**Pseudomonas aeruginosa liuR (Regulator of liu genes) [Q9I295]**

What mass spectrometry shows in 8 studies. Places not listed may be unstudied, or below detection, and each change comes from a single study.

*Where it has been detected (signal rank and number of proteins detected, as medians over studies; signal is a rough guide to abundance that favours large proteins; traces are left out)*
* cultured cells  #940 of 3400 (6 studies, 430 to 1800)
* cultured cells (Pseudomonas aeruginosa with Pseudomonas phage WCHPA-P1)  #1700 of 3400 (1 study)

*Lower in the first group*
* Pseudomonas aeruginosa clinical isolate LESB58 grown in cation-adjusted Mueller-Hinton broth; carbenicillin (4 h) vs untreated 4 h control: 2.2x (n=4)
* Pseudomonas aeruginosa cultured in LB medium to early stationary phase; oxaborole-resistant mutant 7 vs wild type: 1.8x (n=4)